== Chlorocebus sabaeus Anaphase promoting complex subunit 1 (ANAPC1) [A0A0D9RWC9] ==

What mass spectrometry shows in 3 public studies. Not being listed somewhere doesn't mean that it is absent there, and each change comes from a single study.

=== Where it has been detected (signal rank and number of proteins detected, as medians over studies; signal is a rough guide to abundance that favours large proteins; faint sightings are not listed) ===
• Vero E6 cells  rank 1700 of 6100 (1 study)
• Vero E6 cells (Chlorocebus sabaeus with Severe acute respiratory syndrome coronavirus 2)  rank 2300 of 5300 (2 studies, 1800 to 2800)
• COS-7 cells  rank 3200 of 7900 (1 study)